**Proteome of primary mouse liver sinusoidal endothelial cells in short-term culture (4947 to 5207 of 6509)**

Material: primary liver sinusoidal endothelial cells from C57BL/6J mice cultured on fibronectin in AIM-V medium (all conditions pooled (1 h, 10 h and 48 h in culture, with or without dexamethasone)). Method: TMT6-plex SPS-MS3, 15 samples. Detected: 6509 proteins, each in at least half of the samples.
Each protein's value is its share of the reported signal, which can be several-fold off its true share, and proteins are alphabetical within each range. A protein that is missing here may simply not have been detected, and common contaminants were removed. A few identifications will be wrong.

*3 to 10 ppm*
Gene name	Protein
Aadat	Kynurenine/alpha-aminoadipate aminotransferase, mitochondrial
Aagab	Alpha- and gamma-adaptin-binding protein p34
Aatf	Protein AATF
Abcb11	Bile salt export pump
Abhd10	Palmitoyl-protein thioesterase ABHD10, mitochondrial
Acot1	Acyl-coenzyme A thioesterase 1
Adarb1	Double-stranded RNA-specific editase 1
Ahnak2	
Aida	Axin interactor, dorsalization-associated protein
Akr1b7	Aldo-keto reductase family 1 member B7
Aktip	AKT-interacting protein
Aldh18a1	Delta-1-pyrroline-5-carboxylate synthase
Alg10b	Dol-P-Glc:Glc(2)Man(9)GlcNAc(2)-PP-Dol alpha-1,2-glucosyltransferase
Anapc4	Anaphase-promoting complex subunit 4
Angel2	Protein angel homolog 2
Ankrd13a	Ankyrin repeat domain-containing protein 13A
Apba3	Amyloid-beta A4 precursor protein-binding family A member 3
Aph1a	Gamma-secretase subunit APH-1A
Apob	Apolipoprotein B-100
Arhgef40	Rho guanine nucleotide exchange factor 40
Armt1	Damage-control phosphatase ARMT1
Atg2a	Autophagy-related protein 2 homolog A
Bag4	BAG family molecular chaperone regulator 4
Baz2b	Bromodomain adjacent to zinc finger domain protein 2B
Bccip	BRCA2 and CDKN1A-interacting protein
Bckdhb	2-oxoisovalerate dehydrogenase subunit beta, mitochondrial
Bcl2l1	Bcl-2-like protein 1
Bcl2l11	Bcl-2-like protein 11
Bet1l	BET1-like protein
Bltp3b	Bridge-like lipid transfer protein family member 3B
Borcs7	BLOC-1-related complex subunit 7
Bri3bp	BRI3-binding protein
Calhm2	Calcium homeostasis modulator protein 2
Camk1d	Calcium/calmodulin-dependent protein kinase type 1D
Card19	Caspase recruitment domain-containing protein 19
Cdadc1	Cytidine and dCMP deaminase domain-containing protein 1
Chlsn	Cholesin
Chst15	Carbohydrate sulfotransferase 15
Chst7	Carbohydrate sulfotransferase 7
Cisd3	CDGSH iron-sulfur domain-containing protein 3, mitochondrial
Clu	Clusterin
Cnot7	CCR4-NOT transcription complex subunit 7
Coa7	Cytochrome c oxidase assembly factor 7
Cops7b	COP9 signalosome complex subunit 7b
Coq5	2-methoxy-6-polyprenyl-1,4-benzoquinol methylase, mitochondrial
Crtc3	CREB-regulated transcription coactivator 3
Csf1	Macrophage colony-stimulating factor 1
Cyba	Cytochrome b-245 light chain
Cyp2c50/Cyp2c37	Cytochrome P450 2C50
Cyp2c70	Cytochrome P450 2C70
Cyp4f13	Cytochrome P450 CYP4F13
Cyp4v2	Cytochrome P450 4V2
Dcun1d5	DCN1-like protein 5
Ddhd2	Triacylglycerol hydrolase DDHD2
Dhrs3	Short-chain dehydrogenase/reductase 3
Dhx35	Probable ATP-dependent RNA helicase DHX35
Dimt1	Dimethyladenosine transferase
Dnajc19	Mitochondrial import inner membrane translocase subunit TIM14
Dph5	Diphthine methyl ester synthase
Dpm1	Dolichol-phosphate mannosyltransferase subunit 1
Dtd1	D-aminoacyl-tRNA deacylase 1
Ear2	Eosinophil cationic protein 2
Echdc1	Ethylmalonyl-CoA decarboxylase
Ell	RNA polymerase II elongation factor ELL
Elp4	Elongator complex protein 4
Emilin1	EMILIN-1
Enoph1	Enolase-phosphatase E1
Ercc3	General transcription and DNA repair factor IIH helicase/translocase subunit XPB
Eri3	ERI1 exoribonuclease 3
Eva1b	Protein eva-1 homolog B
Exosc9	Exosome complex component RRP45
Fabp2	Fatty acid-binding protein, intestinal
Fam43a	Protein FAM43A
Fbxo3	F-box only protein 3
Fdx1	Adrenodoxin, mitochondrial
Fgg	Fibrinogen gamma chain
Filip1	Filamin-A-interacting protein 1
Fmnl1	Formin-like protein 1
Frmd6	FERM domain-containing protein 6
Galt	Galactose-1-phosphate uridylyltransferase
Gdpgp1	GDP-D-glucose phosphorylase 1
Gfer	FAD-linked sulfhydryl oxidase ALR
Glce	D-glucuronyl C5-epimerase
Gmeb2	Glucocorticoid modulatory element-binding protein 2
Gorab	RAB6-interacting golgin
Gpatch1	G patch domain-containing protein 1
Gps2	G protein pathway suppressor 2
Gpx3	Glutathione peroxidase 3
Hace1	E3 ubiquitin-protein ligase HACE1
Hbp1	HMG box-containing protein 1
Hdhd5	Haloacid dehalogenase-like hydrolase domain-containing 5
Hmgn1	Non-histone chromosomal protein HMG-14
Ift20	Intraflagellar transport protein 20 homolog
Ighv14-2	Immunoglobulin heavy variable 14-2
Ikbip	Inhibitor of nuclear factor kappa-B kinase-interacting protein
Inpp4a	Inositol polyphosphate-4-phosphatase type I A
Ints10	Integrator complex subunit 10
Ints15	Integrator complex subunit 15
Isoc2a	Isochorismatase domain-containing protein 2A
Isyna1	Inositol-3-phosphate synthase 1
Jmy	Junction-mediating and -regulatory protein
Katna1	Katanin p60 ATPase-containing subunit A1
Kcnk6	Potassium channel subfamily K member 6
Kdm3b	Lysine-specific demethylase 3B
Kif16b	Kinesin-like protein KIF16B
Lamb1	Laminin subunit beta-1
Las1l	Ribosomal biogenesis protein LAS1L
Ldhd	Probable D-lactate dehydrogenase, mitochondrial
Lhfpl2	LHFPL tetraspan subfamily member 2 protein
Limk1	LIM domain kinase 1
Lpcat2	Lysophosphatidylcholine acyltransferase 2
Lrch4	Leucine-rich repeat and calponin homology domain-containing protein 4
Mad2l1bp	MAD2L1-binding protein
Maff	Transcription factor MafF
Map3k11	Mitogen-activated protein kinase kinase kinase 11
Mapkap1	Target of rapamycin complex 2 subunit MAPKAP1
Mau2	MAU2 chromatid cohesion factor homolog
Med18	Mediator of RNA polymerase II transcription subunit 18
Med23	Mediator of RNA polymerase II transcription subunit 23
Memo1	Protein MEMO1
Mest	Mesoderm-specific transcript protein
Mettl16	RNA N(6)-adenosine-methyltransferase METTL16
Mgrn1	E3 ubiquitin-protein ligase MGRN1
Mllt1	Btk-PH-domain binding protein
Mroh1	Maestro heat-like repeat-containing protein family member 1
Mrpl46	Large ribosomal subunit protein mL46
Mrps21	Small ribosomal subunit protein bS21m
Mrps23	Small ribosomal subunit protein mS23
Mrps28	Small ribosomal subunit protein bS1m
Mrps30	Large ribosomal subunit protein mL65
Mtcl2	Microtubule cross-linking factor 2
Mtco1	Cytochrome c oxidase subunit 1
Mtfr1l	Mitochondrial fission regulator 1-like
Mthfr	Methylenetetrahydrofolate reductase (NADPH)
Mtres1	Mitochondrial transcription rescue factor 1
Mvd	Diphosphomevalonate decarboxylase
Mvk	Mevalonate kinase
Myof	Myoferlin
Naa30	N-alpha-acetyltransferase 30
Nckap1l	Nck-associated protein 1-like
Ndufa11	NADH dehydrogenase [ubiquinone] 1 alpha subcomplex subunit 11
Ndufab1	Acyl carrier protein, mitochondrial
Ndufaf3	NADH dehydrogenase [ubiquinone] 1 alpha subcomplex assembly factor 3
Ndufb6	NADH dehydrogenase [ubiquinone] 1 beta subcomplex subunit 6
Nf2	Merlin
Nfatc1	Nuclear factor of activated T-cells, cytoplasmic 1
Nob1	RNA-binding protein NOB1
Noc2l	Nucleolar complex protein 2 homolog
Nol8	Nucleolar protein 8
Nop9	Nucleolar protein 9
Nrf1	Nuclear respiratory factor 1
Nsmce4a	Non-structural maintenance of chromosomes element 4
Nsrp1	Nuclear speckle splicing regulatory protein 1
Nudt2	Bis(5'-nucleosyl)-tetraphosphatase [asymmetrical]
Odc1	Ornithine decarboxylase
Ogfod1	Prolyl 3-hydroxylase OGFOD1
Osbpl10	Oxysterol-binding protein-related protein 10
P10404	MLV-related proviral Env polyprotein
P33monox	Putative monooxygenase p33MONOX
Pafah1b3	Platelet-activating factor acetylhydrolase IB subunit alpha1
Pak4	Serine/threonine-protein kinase PAK 4
Pank2	Pantothenate kinase 2, mitochondrial
Pard3b	Partitioning defective 3 homolog B
Pcnt	Pericentrin
Pdk3	[Pyruvate dehydrogenase (acetyl-transferring)] kinase isozyme 3, mitochondrial
Pdp1	[Pyruvate dehydrogenase [acetyl-transferring]]-phosphatase 1, mitochondrial
Pear1	Platelet endothelial aggregation receptor 1
Pex26	Peroxisome assembly protein 26
Phyh	Phytanoyl-CoA dioxygenase, peroxisomal
Pi4kb	Phosphatidylinositol 4-kinase beta
Pip5k1a	Phosphatidylinositol 4-phosphate 5-kinase type-1 alpha
Plgrkt	Plasminogen receptor (KT)
Plp2	Proteolipid protein 2
Pnpla8	Calcium-independent phospholipase A2-gamma
Pogz	Pogo transposable element with ZNF domain
Ppfia2	Liprin-alpha-2
Ppp1r37	Protein phosphatase 1 regulatory subunit 37
Ppp6r2	Serine/threonine-protein phosphatase 6 regulatory subunit 2
Prelp	Prolargin
Prkd3	Serine/threonine-protein kinase D3
Prorsd1	Prolyl-tRNA synthetase associated domain-containing protein 1
Prrc2b	Protein PRRC2B
Ptpmt1	Phosphatidylglycerophosphatase and protein-tyrosine phosphatase 1
Q80X32	UPF0461 protein C5orf24 homolog
Q9CRC3	UPF0235 protein C15orf40 homolog
Rbm19	Probable RNA-binding protein 19
Rbpj	Recombining binding protein suppressor of hairless
Rbx1	E3 ubiquitin-protein ligase RBX1
Rfc3	Replication factor C subunit 3
Ripk2	Receptor-interacting serine/threonine-protein kinase 2
Rnf135	E3 ubiquitin-protein ligase RNF135
Rpl22l1	Ribosomal protein eL22-like 1
Rpp38	Ribonuclease P protein subunit p38
Rxra	Retinoic acid receptor RXR-alpha
S100a6	Protein S100-A6
Secisbp2	Selenocysteine insertion sequence-binding protein 2
Setd3	Actin-histidine N-methyltransferase
Sfxn2	Sideroflexin-2
Shtn1	Shootin-1
Slc23a2	Solute carrier family 23 member 2
Slc35b2	Adenosine 3'-phospho 5'-phosphosulfate transporter 1
Smarcc1	SWI/SNF complex subunit SMARCC1
Smg7	Nonsense-mediated mRNA decay factor SMG7
Sowahc	Ankyrin repeat domain-containing protein SOWAHC
Ssh3	Protein phosphatase Slingshot homolog 3
Tab1	TGF-beta-activated kinase 1 and MAP3K7-binding protein 1
Taf10	Transcription initiation factor TFIID subunit 10
Taf12	Transcription initiation factor TFIID subunit 12
Tars2	Threonine--tRNA ligase, mitochondrial
Tbc1d12	TBC1 domain family member 12
Tbkbp1	TANK-binding kinase 1-binding protein 1
Tbp	TATA-box-binding protein
Tbrg4	FAST kinase domain-containing protein 4
Tcf25	Ribosome quality control complex subunit TCF25
Tfpi	Tissue factor pathway inhibitor
Tmco1	Calcium load-activated calcium channel
Tmem126a	Transmembrane protein 126A
Tmem176b	Transmembrane protein 176B
Tmem260	Protein O-mannosyl-transferase TMEM260
Tmem63b	Mechanosensitive cation channel TMEM63B
Tnfaip1	BTB/POZ domain-containing adapter for CUL3-mediated RhoA degradation protein 2
Tnxb	Tenascin XB
Tprkb	EKC/KEOPS complex subunit Tprkb
Trim33	E3 ubiquitin-protein ligase TRIM33
Tsc22d3	TSC22 domain family protein 3
Tsen34	tRNA-splicing endonuclease subunit Sen34
Tspan18	Tetraspanin-18
Ttc9c	Tetratricopeptide repeat protein 9C
Tyw1	S-adenosyl-L-methionine-dependent tRNA 4-demethylwyosine synthase TYW1
Ube2b	Ubiquitin-conjugating enzyme E2 B
Ube2e2	Ubiquitin-conjugating enzyme E2 E2
Ube2o	(E3-independent) E2 ubiquitin-conjugating enzyme UBE2O
Ubr5	E3 ubiquitin-protein ligase UBR5
Ubxn2b	UBX domain-containing protein 2B
Ugcg	Ceramide glucosyltransferase
Ugt1a5	UDP-glucuronosyltransferase
Unc119b	Protein unc-119 homolog B
Urm1	Ubiquitin-related modifier 1
Usp40	Ubiquitin carboxyl-terminal hydrolase 40
Utp6	U3 small nucleolar RNA-associated protein 6 homolog
Vangl1	Vang-like protein 1
Vps13a	Intermembrane lipid transfer protein VPS13A
Vps37c	Vacuolar protein sorting-associated protein 37C
Wdr20	WD repeat-containing protein 20
Wdr4	tRNA (guanine-N(7)-)-methyltransferase non-catalytic subunit WDR4
Wdr45	WD repeat domain phosphoinositide-interacting protein 4
Wdr75	WD repeat-containing protein 75
Wfs1	Wolframin
Wrnip1	ATPase WRNIP1
Xiap	E3 ubiquitin-protein ligase XIAP
Xrcc1	DNA repair protein XRCC1
Yif1b	Protein YIF1B
Ythdc1	YTH domain-containing protein 1
Zc3h7a	Zinc finger CCCH type containing 7 A
Zdhhc18	Palmitoyltransferase ZDHHC18
Zfp36l2	mRNA decay activator protein ZFP36L2
Zfyve26	Zinc finger FYVE domain-containing protein 26
Zmym4	Zinc finger MYM-type protein 4
Znf330	Zinc finger protein 330
Znf593	Zinc finger protein 593
Znf622	Cytoplasmic 60S subunit biogenesis factor ZNF622